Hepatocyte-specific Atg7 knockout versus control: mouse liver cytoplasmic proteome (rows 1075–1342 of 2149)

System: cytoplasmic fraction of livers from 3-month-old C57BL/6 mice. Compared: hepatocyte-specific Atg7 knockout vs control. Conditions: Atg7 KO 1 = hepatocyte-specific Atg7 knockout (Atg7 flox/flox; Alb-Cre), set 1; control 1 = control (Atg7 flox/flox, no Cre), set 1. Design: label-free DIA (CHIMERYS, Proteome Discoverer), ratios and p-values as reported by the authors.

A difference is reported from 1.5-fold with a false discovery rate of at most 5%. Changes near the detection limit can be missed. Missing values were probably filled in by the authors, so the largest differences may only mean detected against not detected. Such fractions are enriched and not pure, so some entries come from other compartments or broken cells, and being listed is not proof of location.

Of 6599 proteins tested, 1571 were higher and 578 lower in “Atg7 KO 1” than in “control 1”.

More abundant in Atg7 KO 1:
Cytosolic 5'-nucleotidase 3A (Nt5c3a) [Q9D020]: 3.8×, q=9e-06; GPI alpha-1,2-mannosyltransferase 3 (Pigb) [Q9JJQ0]: 3.8×, q=0.0002; ERO1-like protein alpha (Ero1a) [Q8R180]: 3.8×, q=1e-08; Testis-expressed protein 2 (Tex2) [Q6ZPJ0]: 3.8×, q=2e-08; F-box only protein 6 (Fbxo6) [Q9QZN4]: 3.8×, q=2e-07; Protein YIPF4 (Yipf4) [Q8C407]: 3.8×, q=2e-07; Prostaglandin F2 receptor negative regulator (Ptgfrn) [Q9WV91]: 3.8×, q=0.005; CAP-Gly domain-containing linker protein 2 (Clip2) [Q9Z0H8]: 3.8×, q=0.0007; Tetratricopeptide repeat protein 39A (Ttc39a) [A2ACP1]: 3.8×, q=0.001; Protein disulfide-isomerase TMX3 (Tmx3) [Q8BXZ1]: 3.8×, q=6e-07; 5'(3')-deoxyribonucleotidase, cytosolic type (Nt5c) [Q9JM14]: 3.8×, q=2e-07.
Kinesin-like protein KIF3A (Kif3a) [P28741]: 3.8×, q=0.0003; 1-phosphatidylinositol 4,5-bisphosphate phosphodiesterase delta-1 (Plcd1) [Q8R3B1]: 3.8×, q=0.04; Cation-independent mannose-6-phosphate receptor (Igf2r) [Q07113]: 3.8×, q=8e-06; Jupiter microtubule associated homolog 2 (Jpt2) [Q6PGH2]: 3.8×, q=0.0002; Calcium-transporting ATPase type 2C member 1 (Atp2c1) [Q80XR2]: 3.8×, q=6e-06; Interferon regulatory factor 2-binding protein 2 (Irf2bp2) [E9Q1P8]: 3.8×, q=0.006; Lymphocyte cytosolic protein 2 (Lcp2) [Q60787]: 3.8×, q=0.04; Cytosolic phospholipase A2 (Pla2g4a) [P47713]: 3.8×, q=0.009; Uridine phosphorylase 1 (Upp1) [P52624]: 3.7×, q=9e-05; Anamorsin (Ciapin1) [Q8WTY4]: 3.7×, q=2e-05; Rab11 family-interacting protein 1 (Rab11fip1) [Q9D620]: 3.7×, q=0.0007.
Tax1-binding protein 3 (Tax1bp3) [Q9DBG9]: 3.7×, q=0.0001; Tubulin-specific chaperone D (Tbcd) [Q8BYA0]: 3.7×, q=4e-08; Vesicle transport protein GOT1B (Golt1b) [Q9CR60]: 3.7×, q=5e-08; Complement C1r-A subcomponent (C1ra) [Q8CG16]: 3.7×, q=0.0002; Receptor expression-enhancing protein 5 (Reep5) [Q60870]: 3.7×, q=3e-06; Conserved oligomeric Golgi complex subunit 1 (Cog1) [Q9Z160]: 3.7×, q=7e-06; Nucleosome assembly protein 1-like 1 (Nap1l1) [P28656]: 3.7×, q=3e-07; Adhesion G protein-coupled receptor E1 (Adgre1) [Q61549]: 3.7×, q=0.002; cAMP-dependent protein kinase catalytic subunit beta (Prkacb) [P68181]: 3.7×, q=2e-08; Uncharacterized protein FLJ45252 homolog (Q6PIU9): 3.7×, q=0.0002; CDP-diacylglycerol--glycerol-3-phosphate 3-phosphatidyltransferase, mitochondrial (Pgs1) [Q8BHF7]: 3.7×, q=0.0006.
Tax1-binding protein 1 homolog (Tax1bp1) [Q3UKC1]: 3.7×, q=0.03; Delta-1-pyrroline-5-carboxylate synthase (Aldh18a1) [Q9Z110]: 3.7×, q=0.004; GPI-anchor transamidase component PIGS (Pigs) [Q6PD26]: 3.7×, q=6e-07; BLOC-2 complex member HPS5 (Hps5) [P59438]: 3.7×, q=0.0003; Protein Smaug homolog 2 (Samd4b) [Q80XS6]: 3.7×, q=0.04; Procollagen galactosyltransferase 1 (Colgalt1) [Q8K297]: 3.7×, q=2e-05; Biogenesis of lysosome-related organelles complex 1 subunit 5 (Bloc1s5) [Q8R015]: 3.7×, q=0.0002; Cathepsin S (Ctss) [O70370]: 3.6×, q=0.002; Interferon-induced very large GTPase 1 (Gvin1) [Q80SU7]: 3.6×, q=0.02; Raftlin (Rftn1) [Q6A0D4]: 3.6×, q=0.01; Proteoglycan 4 (Prg4) [Q9JM99]: 3.6×, q=0.02.
Anaphase-promoting complex subunit 4 (Anapc4) [Q91W96]: 3.6×, q=0.003; ADP-dependent glucokinase (Adpgk) [Q8VDL4]: 3.6×, q=1e-07; Ceruloplasmin (Cp) [Q61147]: 3.6×, q=3e-05; UTP--glucose-1-phosphate uridylyltransferase (Ugp2) [Q91ZJ5]: 3.6×, q=2e-08; Phospholipid scramblase 1 (Plscr1) [Q9JJ00]: 3.6×, q=2e-05; Core-binding factor subunit beta (Cbfb) [Q08024]: 3.6×, q=0.004; Armadillo repeat-containing protein 8 (Armc8) [Q9DBR3]: 3.6×, q=0.001; FERM domain-containing protein 8 (Frmd8) [Q3UFK8]: 3.6×, q=0.05; Pyrethroid hydrolase Ces2e (Ces2e) [Q8BK48]: 3.5×, q=7e-06; Insulin-like growth factor-binding protein 7 (Igfbp7) [Q61581]: 3.5×, q=0.03; AN1-type zinc finger protein 1 (Zfand1) [Q8BFR6]: 3.5×, q=0.006.
Microtubule-associated protein tau (Mapt) [P10637]: 3.5×, q=0.0009; 1-acyl-sn-glycerol-3-phosphate acyltransferase gamma (Agpat3) [Q9D517]: 3.5×, q=2e-06; Protein kinase C iota type (Prkci) [Q62074]: 3.5×, q=6e-06; Sphingomyelin phosphodiesterase 2 (Smpd2) [O70572]: 3.5×, q=4e-05; Rho GDP-dissociation inhibitor 2 (Arhgdib) [Q61599]: 3.5×, q=0.001; Palmitoyl-protein thioesterase ABHD10, mitochondrial (Abhd10) [Q6PE15]: 3.5×, q=0.0006; 2-hydroxyacyl-CoA lyase 2 (Ilvbl) [Q8BU33]: 3.5×, q=2e-05; Myocardin-related transcription factor B (Mrtfb) [P59759]: 3.5×, q=0.0002; ER degradation-enhancing alpha-mannosidase-like protein 2 (Edem2) [Q8BJT9]: 3.5×, q=3e-06; Biogenesis of lysosome-related organelles complex 1 subunit 3 (Bloc1s3) [Q5U5M8]: 3.5×, q=2e-05; Tyrosine-protein phosphatase non-receptor type 12 (Ptpn12) [P35831]: 3.5×, q=0.0004.
6-phosphofructo-2-kinase/fructose-2,6-bisphosphatase 2 (Pfkfb2) [P70265]: 3.5×, q=0.002; Serine/arginine-rich splicing factor 4 (Srsf4) [Q8VE97]: 3.5×, q=6e-05; Ribonuclease T2-B (Rnaset2b) [C0HKG6]: 3.5×, q=0.0007; Tensin-3 (Tns3) [Q5SSZ5]: 3.5×, q=0.004; WD repeat- and FYVE domain-containing protein 4 (Wdfy4) [E9Q2M9]: 3.5×, q=0.0003; DGAT1/2-independent enzyme synthesizing storage lipids (Tmem68) [Q9D850]: 3.5×, q=0.02; Very-long-chain (3R)-3-hydroxyacyl-CoA dehydratase 3 (Hacd3) [Q8K2C9]: 3.5×, q=3e-08; Serine/threonine-protein kinase WNK1 (Wnk1) [P83741]: 3.5×, q=3e-06; Rho guanine nucleotide exchange factor 6 (Arhgef6) [Q8K4I3]: 3.4×, q=0.05; Peroxisomal membrane protein 11A (Pex11a) [Q9Z211]: 3.4×, q=0.0002; Integrin alpha-6 (Itga6) [Q61739]: 3.4×, q=0.009.
Autophagy-related protein 13 (Atg13) [Q91YI1]: 3.4×, q=9e-06; Anaphase-promoting complex subunit 1 (Anapc1) [P53995]: 3.4×, q=0.003; Phosphoacetylglucosamine mutase (Pgm3) [Q9CYR6]: 3.4×, q=2e-06; Protein Niban 1 (Niban1) [Q3UW53]: 3.4×, q=0.0004; Cytoplasmic dynein 2 intermediate chain 2 (Dync2i2) [Q5U4F6]: 3.4×, q=0.02; Cyclin-dependent kinase 6 (Cdk6) [Q64261]: 3.4×, q=6e-06; Tubulin-specific chaperone cofactor E-like protein (Tbcel) [Q8C5W3]: 3.4×, q=2e-07; Rho-related GTP-binding protein RhoG (Rhog) [P84096]: 3.4×, q=0.004; Nuclear pore complex protein Nup93 (Nup93) [Q8BJ71]: 3.4×, q=9e-05; FYVE, RhoGEF and PH domain-containing protein 6 (Fgd6) [Q69ZL1]: 3.4×, q=0.01; Integrator complex assembly factor BRAT1 (Brat1) [Q8C3R1]: 3.4×, q=0.03.
Epimerase family protein SDR39U1 (Sdr39u1) [Q5M8N4]: 3.4×, q=6e-05; Kinesin light chain 2 (Klc2) [O88448]: 3.4×, q=0.02; Secretory carrier-associated membrane protein 2 (Scamp2) [Q9ERN0]: 3.4×, q=0.003; Protein canopy homolog 4 (Cnpy4) [Q8BQ47]: 3.4×, q=0.0004; Tubulin-specific chaperone E (Tbce) [Q8CIV8]: 3.4×, q=1e-05; LEM domain-containing protein 2 (Lemd2) [Q6DVA0]: 3.3×, q=0.0003; Phosphoinositide 3-kinase adapter protein 1 (Pik3ap1) [Q9EQ32]: 3.3×, q=9e-06; Epiplakin (Eppk1) [Q8R0W0]: 3.3×, q=0.0002; Proteasome subunit beta type-8 (Psmb8) [P28063]: 3.3×, q=0.0008; EH domain-containing protein 4 (Ehd4) [Q9EQP2]: 3.3×, q=2e-05; SH3 domain-binding glutamic acid-rich-like protein 3 (Sh3bgrl3) [Q91VW3]: 3.3×, q=0.005.
Solute carrier family 12 member 9 (Slc12a9) [Q99MR3]: 3.3×, q=0.0009; Ataxin-3 (Atxn3) [Q9CVD2]: 3.3×, q=0.02; Phosphatidylinositol 3,4,5-trisphosphate 5-phosphatase 2 (Inppl1) [Q6P549]: 3.3×, q=0.003; Fructose-2,6-bisphosphatase TIGAR (Tigar) [Q8BZA9]: 3.3×, q=3e-06; Annexin A4 (Anxa4) [P97429]: 3.3×, q=2e-05; EEF1A lysine methyltransferase 1 (Eef1akmt1) [Q9CY45]: 3.3×, q=0.01; ADP-ribosylation factor-like protein 8A (Arl8a) [Q8VEH3]: 3.3×, q=0.0001; Proteasome inhibitor PI31 subunit (Psmf1) [Q8BHL8]: 3.3×, q=3e-06; Vesicle-associated membrane protein 7 (Vamp7) [P70280]: 3.3×, q=0.002; Protein arginine N-methyltransferase 5 (Prmt5) [Q8CIG8]: 3.3×, q=1e-08; Glycoprotein-N-acetylgalactosamine 3-beta-galactosyltransferase 1 (C1galt1) [Q9JJ06]: 3.3×, q=8e-06.
E3 ubiquitin-protein ligase ZNRF2 (Znrf2) [Q71FD5]: 3.2×, q=0.0006; Transforming growth factor beta-1-induced transcript 1 protein (Tgfb1i1) [Q62219]: 3.2×, q=0.03; Mitogen-activated protein kinase kinase kinase kinase 4 (Map4k4) [P97820]: 3.2×, q=0.0006; Protein-glutamine gamma-glutamyltransferase 2 (Tgm2) [P21981]: 3.2×, q=0.001; Microtubule-associated protein RP/EB family member 3 (Mapre3) [Q6PER3]: 3.2×, q=2e-08; Kinesin light chain 1 (Klc1) [O88447]: 3.2×, q=0.02; D-glucuronyl C5-epimerase (Glce) [Q9EPS3]: 3.2×, q=0.01; Isoaspartyl peptidase/L-asparaginase (Asrgl1) [Q8C0M9]: 3.2×, q=0.0001; Vitamin K epoxide reductase complex subunit 1-like protein 1 (Vkorc1l1) [Q6TEK5]: 3.2×, q=2e-07; CAAX prenyl protease 2 (Rce1) [P57791]: 3.2×, q=0.0004; N-terminal kinase-like protein (Scyl1) [Q9EQC5]: 3.2×, q=4e-07.
Cytosolic iron-sulfur assembly component 2A (Ciao2a) [Q9DCL2]: 3.2×, q=2e-08; Tudor domain-containing protein 7 (Tdrd7) [Q8K1H1]: 3.2×, q=2e-06; Atlastin-3 (Atl3) [Q91YH5]: 3.2×, q=2e-07; CYFIP-related Rac1 interactor B (Cyrib) [Q921M7]: 3.2×, q=0.002; Fibulin-5 (Fbln5) [Q9WVH9]: 3.2×, q=0.05; Phosphopantothenoylcysteine decarboxylase (Ppcdc) [Q8BZB2]: 3.2×, q=0.04; RNA 3'-terminal phosphate cyclase (RtcA) [Q9D7H3]: 3.2×, q=7e-06; CDGSH iron-sulfur domain-containing protein 2 (Cisd2) [Q9CQB5]: 3.2×, q=1e-07; Retinol dehydrogenase 11 (Rdh11) [Q9QYF1]: 3.2×, q=0.02; Long-chain-fatty-acid--CoA ligase 4 (Acsl4) [Q9QUJ7]: 3.2×, q=0.0004; Endoplasmic reticulum aminopeptidase 1 (Erap1) [Q9EQH2]: 3.2×, q=4e-06.
Retinal rod rhodopsin-sensitive cGMP 3',5'-cyclic phosphodiesterase subunit delta (Pde6d) [O55057]: 3.2×, q=0.002; Ubiquilin-4 (Ubqln4) [Q99NB8]: 3.2×, q=1e-06; Twisted gastrulation protein homolog 1 (Twsg1) [Q9EP52]: 3.2×, q=0.002; Probable E3 ubiquitin-protein ligase HERC4 (Herc4) [Q6PAV2]: 3.2×, q=5e-06; Endoplasmic reticulum resident protein 29 (Erp29) [P57759]: 3.1×, q=2e-07; Coactosin-like protein (Cotl1) [Q9CQI6]: 3.1×, q=0.0008; Acyl-coenzyme A diphosphatase FITM2 (Fitm2) [P59266]: 3.1×, q=0.0004; Proto-oncogene c-Rel (Rel) [P15307]: 3.1×, q=0.02; Transducin-like enhancer protein 3 (Tle3) [Q08122]: 3.1×, q=0.02; Reticulocalbin-1 (Rcn1) [Q05186]: 3.1×, q=0.0003; PRA1 family protein 2 (Praf2) [Q9JIG8]: 3.1×, q=0.0003.
Membrane-associated progesterone receptor component 2 (Pgrmc2) [Q80UU9]: 3.1×, q=2e-08; Cell division cycle protein 16 homolog (Cdc16) [Q8R349]: 3.1×, q=0.04; Junction-mediating and -regulatory protein (Jmy) [Q9QXM1]: 3.1×, q=0.005; Serine/threonine-protein kinase ULK1 (Ulk1) [O70405]: 3.1×, q=0.004; Sorting nexin-7 (Snx7) [Q9CY18]: 3.1×, q=4e-05; Pirin (Pir) [Q9D711]: 3.1×, q=7e-07; AP-5 complex subunit beta-1 (Ap5b1) [Q3TAP4]: 3.1×, q=0.0005; Protein S100-A10 (S100a10) [P08207]: 3.1×, q=0.0003; Protein bicaudal D homolog 2 (Bicd2) [Q921C5]: 3.1×, q=0.02; Solute carrier family 38 member 10 (Slc38a10) [Q5I012]: 3.1×, q=0.0005; Dedicator of cytokinesis protein 2 (Dock2) [Q8C3J5]: 3.1×, q=0.006.
Dynein light chain Tctex-type 1 (Dynlt1) [P51807]: 3.1×, q=0.05; ADP-sugar pyrophosphatase (Nudt5) [Q9JKX6]: 3.1×, q=1e-06; Catechol O-methyltransferase domain-containing protein 1 (Comtd1) [Q8BIG7]: 3.1×, q=0.003; Solute carrier family 12 member 4 (Slc12a4) [Q9JIS8]: 3.1×, q=0.02; H-2 class I histocompatibility antigen, D-37 alpha chain (H2-T23) [P06339]: 3.1×, q=0.002; CAAX prenyl protease 1 homolog (Zmpste24) [Q80W54]: 3.1×, q=3e-07; PALM2-AKAP2 fusion protein (Pakap) [O54931]: 3.1×, q=0.004; Formin-binding protein 1 (Fnbp1) [Q80TY0]: 3×, q=0.002; Cytosolic Fe-S cluster assembly factor NUBP2 (Nubp2) [Q9R061]: 3×, q=1e-05; Transmembrane 9 superfamily member 1 (Tm9sf1) [Q9DBU0]: 3×, q=0.004; Autophagy-related protein 2 homolog A (Atg2a) [Q6P4T0]: 3×, q=3e-05.
Translocation protein SEC62 (Sec62) [Q8BU14]: 3×, q=2e-07; Signal-transducing adaptor protein 2 (Stap2) [Q8R0L1]: 3×, q=0.02; BTB/POZ domain-containing protein KCTD21 (Kctd21) [Q3URF8]: 3×, q=1e-06; N-alpha-acetyltransferase 38, NatC auxiliary subunit (Naa38) [Q9D2U5]: 3×, q=0.01; TBC1 domain family member 15 (Tbc1d15) [Q9CXF4]: 3×, q=7e-07; Phosphofurin acidic cluster sorting protein 1 (Pacs1) [Q8K212]: 3×, q=0.01; E3 ubiquitin-protein ligase RNF126 (Rnf126) [Q91YL2]: 3×, q=6e-05; N-acetyl-D-glucosamine kinase (Nagk) [Q9QZ08]: 3×, q=2e-05; TBC1 domain family member 17 (Tbc1d17) [Q8BYH7]: 3×, q=6e-08; Charged multivesicular body protein 4b (Chmp4b) [Q9D8B3]: 3×, q=7e-05; Long-chain fatty acid transport protein 4 (Slc27a4) [Q91VE0]: 3×, q=9e-08.
Apoptosis-associated speck-like protein containing a CARD (Pycard) [Q9EPB4]: 3×, q=0.05; Peptidyl-prolyl cis-trans isomerase FKBP9 (Fkbp9) [Q9Z247]: 3×, q=0.008; Serum paraoxonase/lactonase 3 (Pon3) [Q62087]: 3×, q=2e-06; Vacuolar ATPase assembly integral membrane protein Vma21 (Vma21) [Q78T54]: 3×, q=1e-05; CDP-diacylglycerol--inositol 3-phosphatidyltransferase (Cdipt) [Q8VDP6]: 3×, q=7e-07; COP9 signalosome complex subunit 7b (Cops7b) [Q8BV13]: 3×, q=0.04; Spermatogenesis-defective protein 39 homolog (Vipas39) [Q8BGQ1]: 3×, q=0.009; Calcium/calmodulin-dependent protein kinase type II subunit delta (Camk2d) [Q6PHZ2]: 3×, q=0.001; Lipoprotein lipase (Lpl) [P11152]: 3×, q=0.0002; Coiled-coil domain-containing protein 6 (Ccdc6) [D3YZP9]: 3×, q=0.0009; TOM1-like protein 2 (Tom1l2) [Q5SRX1]: 3×, q=5e-06.
Dedicator of cytokinesis protein 10 (Dock10) [Q8BZN6]: 3×, q=0.0006; Ras-related GTP-binding protein A (Rraga) [Q80X95]: 3×, q=0.0002; Apoptosis regulator BAX (Bax) [Q07813]: 3×, q=6e-06; Phosphatidylinositol 5-phosphate 4-kinase type-2 gamma (Pip4k2c) [Q91XU3]: 3×, q=0.003; Anaphase-promoting complex subunit 5 (Anapc5) [Q8BTZ4]: 3×, q=0.01; RNA polymerase-associated protein RTF1 homolog (Rtf1) [A2AQ19]: 3×, q=0.0004; FH1/FH2 domain-containing protein 1 (Fhod1) [Q6P9Q4]: 3×, q=0.001; Ubiquitin carboxyl-terminal hydrolase 8 (Usp8) [Q80U87]: 2.9×, q=0.007; Reticulophagy regulator 3 (Retreg3) [Q9CQV4]: 2.9×, q=2e-05; tRNA wybutosine-synthesizing protein 5 (Tyw5) [A2RSX7]: 2.9×, q=0.008; MAP/microtubule affinity-regulating kinase 3 (Mark3) [Q03141]: 2.9×, q=0.04.
Tyrosine-protein phosphatase non-receptor type 2 (Ptpn2) [Q06180]: 2.9×, q=0.0005; Phosphopentomutase (Pgm2) [Q7TSV4]: 2.9×, q=0.003; Zinc transporter ZIP11 (Slc39a11) [Q8BWY7]: 2.9×, q=1e-05; Sigma non-opioid intracellular receptor 1 (Sigmar1) [O55242]: 2.9×, q=1e-06; ARF GTPase-activating protein GIT1 (Git1) [Q68FF6]: 2.9×, q=0.001; Chitobiosyldiphosphodolichol beta-mannosyltransferase (Alg1) [Q921Q3]: 2.9×, q=0.02; ADP-ribosylhydrolase ARH1 (Adprh) [P54923]: 2.9×, q=0.0009; Death-associated protein kinase 3 (Dapk3) [O54784]: 2.9×, q=0.003; Signal transducer and activator of transcription 1 (Stat1) [P42225]: 2.9×, q=0.03; Ankyrin repeat and SAM domain-containing protein 1A (Anks1a) [P59672]: 2.9×, q=0.0002; Unconventional myosin-VIIa (Myo7a) [P97479]: 2.9×, q=0.0008.
AP2-associated protein kinase 1 (Aak1) [Q3UHJ0]: 2.9×, q=0.0002; WD repeat-containing protein 41 (Wdr41) [Q3UDP0]: 2.9×, q=0.0005; Very-long-chain (3R)-3-hydroxyacyl-CoA dehydratase 2 (Hacd2) [Q9D3B1]: 2.9×, q=6e-07; 5'-AMP-activated protein kinase catalytic subunit alpha-1 (Prkaa1) [Q5EG47]: 2.9×, q=0.03; Calponin-2 (Cnn2) [Q08093]: 2.9×, q=0.03; Nucleoporin Nup37 (Nup37) [Q9CWU9]: 2.9×, q=0.007; Golgi to ER traffic protein 4 homolog (Get4) [Q9D1H7]: 2.9×, q=3e-07; ER lumen protein-retaining receptor 1 (Kdelr1) [Q99JH8]: 2.9×, q=3e-06; Protein arginine N-methyltransferase 7 (Prmt7) [Q922X9]: 2.8×, q=0.03; Chitinase domain-containing protein 1 (Chid1) [Q922Q9]: 2.8×, q=2e-05; LIM domain-containing protein 1 (Limd1) [Q9QXD8]: 2.8×, q=0.0007.
GPI-anchor transamidase component PIGU (Pigu) [Q8K358]: 2.8×, q=1e-06; UDP-glucose:glycoprotein glucosyltransferase 1 (Uggt1) [Q6P5E4]: 2.8×, q=3e-05; Protein arginine N-methyltransferase 6 (Prmt6) [Q6NZB1]: 2.8×, q=0.04; Dolichyl-phosphate beta-glucosyltransferase (Alg5) [Q9DB25]: 2.8×, q=2e-07; Lamina-associated polypeptide 2, isoforms beta/delta/epsilon/gamma (Tmpo) [Q61029]: 2.8×, q=6e-06; Thioredoxin domain-containing protein 12 (Txndc12) [Q9CQU0]: 2.8×, q=6e-07; Hippocalcin-like protein 1 (Hpcal1) [P62748]: 2.8×, q=0.0004.

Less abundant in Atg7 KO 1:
Cytochrome c oxidase subunit 6B1 (Cox6b1) [P56391]: 1.6×, q=0.01; Dedicator of cytokinesis protein 4 (Dock4) [P59764]: 1.6×, q=0.004; Isovaleryl-CoA dehydrogenase, mitochondrial (Ivd) [Q9JHI5]: 1.6×, q=9e-05; Serine hydroxymethyltransferase, cytosolic (Shmt1) [P50431]: 1.6×, q=0.04; Apoptosis-inducing factor 1, mitochondrial (Aifm1) [Q9Z0X1]: 1.5×, q=0.0008; Transcription factor BTF3 (Btf3) [Q64152]: 1.5×, q=0.01; Polymerase delta-interacting protein 2 (Poldip2) [Q91VA6]: 1.5×, q=3e-05; Large ribosomal subunit protein eL15 (Rpl15) [Q9CZM2]: 1.5×, q=0.003; Protein transport protein Sec24A (Sec24a) [Q3U2P1]: 1.5×, q=2e-07; Cytochrome c oxidase subunit NDUFA4 (Ndufa4) [Q62425]: 1.5×, q=0.006; Ubiquinol-cytochrome c reductase complex assembly factor 2 (Uqcc2) [Q9CQY6]: 1.5×, q=0.02; Large ribosomal subunit protein uL4 (Rpl4) [Q9D8E6]: 1.5×, q=2e-05; Acidic leucine-rich nuclear phosphoprotein 32 family member A (Anp32a) [O35381]: 1.5×, q=0.03; Sialate O-acetylesterase (Siae) [P70665]: 1.5×, q=0.04; Large ribosomal subunit protein eL6 (Rpl6) [P47911]: 1.5×, q=2e-06; Medium-chain specific acyl-CoA dehydrogenase, mitochondrial (Acadm) [P45952]: 1.5×, q=0.01; Sedoheptulokinase (Shpk) [Q9D5J6]: 1.5×, q=0.0005; Lysophosphatidic acid phosphatase type 6 (Acp6) [Q8BP40]: 1.5×, q=0.02; Delta-aminolevulinic acid dehydratase (Alad) [P10518]: 1.5×, q=0.006; Thioredoxin, mitochondrial (Txn2) [P97493]: 1.5×, q=0.001; Alanyl-tRNA editing protein Aarsd1 (Aarsd1) [Q3THG9]: 1.5×, q=0.04; NADH dehydrogenase [ubiquinone] 1 alpha subcomplex subunit 6 (Ndufa6) [Q9CQZ5]: 1.5×, q=0.009; Large ribosomal subunit protein eL30 (Rpl30) [P62889]: 1.5×, q=2e-05; Phosphorylase b kinase regulatory subunit beta (Phkb) [Q7TSH2]: 1.5×, q=0.04; Large ribosomal subunit protein uL30 (Rpl7) [P14148]: 1.5×, q=2e-06; DnaJ homolog subfamily A member 3, mitochondrial (Dnaja3) [Q99M87]: 1.5×, q=0.0002; Mitochondrial import inner membrane translocase subunit TIM14 (Dnajc19) [Q9CQV7]: 1.5×, q=0.008; Large ribosomal subunit protein P2 (Rplp2) [P99027]: 1.5×, q=0.0002; Signal recognition particle 14 kDa protein (Srp14) [P16254]: 1.5×, q=0.006; Large ribosomal subunit protein uL11 (Rpl12) [P35979]: 1.5×, q=1e-05.
NADH dehydrogenase [ubiquinone] 1 alpha subcomplex subunit 10, mitochondrial (Ndufa10) [Q99LC3]: 1.5×, q=0.03; NADH dehydrogenase [ubiquinone] 1 alpha subcomplex subunit 13 (Ndufa13) [Q9ERS2]: 1.5×, q=0.03; Dehydrogenase/reductase SDR family member 1 (Dhrs1) [Q99L04]: 1.5×, q=0.0006; Large ribosomal subunit protein uL15 (Rpl27a) [P14115]: 1.5×, q=1e-05; Large ribosomal subunit protein uL13 (Rpl13a) [P19253]: 1.5×, q=9e-06; Large ribosomal subunit protein uL18 (Rpl5) [P47962]: 1.5×, q=0.0002; Large ribosomal subunit protein mL65 (Mrps30) [Q9D0G0]: 1.5×, q=0.03; 3-beta-hydroxysteroid-Delta(8),Delta(7)-isomerase (Ebp) [P70245]: 1.5×, q=0.02; Alanine aminotransferase 1 (Gpt) [Q8QZR5]: 1.5×, q=0.0002; NADH dehydrogenase [ubiquinone] iron-sulfur protein 4, mitochondrial (Ndufs4) [Q9CXZ1]: 1.5×, q=0.03; Plasmolipin (Pllp) [Q9DCU2]: 1.5×, q=0.03.